# XP_020940149.1 – thrombospondin-4 in Sus scrofa

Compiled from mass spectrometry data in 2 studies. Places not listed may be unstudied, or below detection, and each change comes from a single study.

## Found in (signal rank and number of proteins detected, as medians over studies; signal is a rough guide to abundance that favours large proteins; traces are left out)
• skeletal muscle (thigh): #820 of 1700 (1 study)
• skeletal muscle (upper arm): #870 of 1600 (1 study)

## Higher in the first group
• DMD exon 52 deletion vs wild type, younger than 1 week, in skeletal muscle of domestic pigs: 19x (n=4)